**Zfp334 – Zinc finger protein 334, Mus musculus**

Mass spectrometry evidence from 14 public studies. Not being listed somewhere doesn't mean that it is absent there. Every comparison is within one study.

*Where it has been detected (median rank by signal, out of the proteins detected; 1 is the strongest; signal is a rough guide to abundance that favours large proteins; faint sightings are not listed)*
- neural stem cells | no. 970 of 3400 (1 study)
- tail tendon | no. 1200 of 2300 (1 study)
- Hepa 1-6 cells | no. 2500 of 4500 (1 study)
- ileum | no. 3500 of 6100 (1 study)
- neural progenitor cells | no. 3800 of 6300 (1 study)
- retinal progenitor cells | no. 3300 of 4700 (1 study)
- AML cells | no. 3800 of 5600 (1 study)
- cortical neurons | no. 4800 of 8600 (1 study)
- anterior presomitic mesoderm | no. 4700 of 7500 (1 study)
- posterior presomitic mesoderm | no. 4800 of 7400 (1 study)
- somites | no. 5100 of 7500 (1 study)
- hepatoma cells | no. 5500 of 8600 (1 study)

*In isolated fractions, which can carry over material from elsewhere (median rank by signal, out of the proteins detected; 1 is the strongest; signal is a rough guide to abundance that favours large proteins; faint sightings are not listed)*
- embryonic stem cells, chromatin | no. 1700 of 7900 (1 study)

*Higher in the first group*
- mouse embryonic fibroblasts and early iPSC colonies during reprogramming with Yamanaka factors; CYLD-deficient vs wild-type, day 4 of reprogramming: 2.2x (n=3)
- mouse embryonic stem cell-derived gastruloids; 96 h vs 0 h: 1.9x (n=3)

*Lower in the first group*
- brain of C57BL/6J mice; 4 weeks vs 1 week of age: 1.6x (n=9)